== Nop16 (Nucleolar protein 16) in Cricetulus griseus ==

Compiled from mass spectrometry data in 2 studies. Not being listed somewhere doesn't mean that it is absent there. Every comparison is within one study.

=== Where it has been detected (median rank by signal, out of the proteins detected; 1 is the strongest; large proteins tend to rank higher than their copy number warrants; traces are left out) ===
CHO-K1GS cells; no. 1400 of 4700 (1 study)
CHO-K1 cells; no. 2000 of 5000 (2 studies, 1600 to 2400)

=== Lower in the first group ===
stationary phase (168 h) vs exponential growth phase (96 h) — non-antibody-producing CHO-K1GS cells grown in shake-flask culture — 1.5-fold (n=4)